# atp2a2, Calcium-transporting ATPase, Xenopus tropicalis [A0A6I8S9Z0]

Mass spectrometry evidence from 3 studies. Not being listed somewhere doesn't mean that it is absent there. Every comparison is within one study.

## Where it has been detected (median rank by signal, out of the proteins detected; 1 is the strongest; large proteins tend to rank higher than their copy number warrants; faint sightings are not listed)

stratum corneum  #140 of 290 (1 study)
embryo  #450 of 1900 (1 study)

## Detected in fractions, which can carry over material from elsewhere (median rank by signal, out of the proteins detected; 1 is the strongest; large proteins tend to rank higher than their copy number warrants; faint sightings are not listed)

skin, stratum corneum  #270 of 1200 (1 study)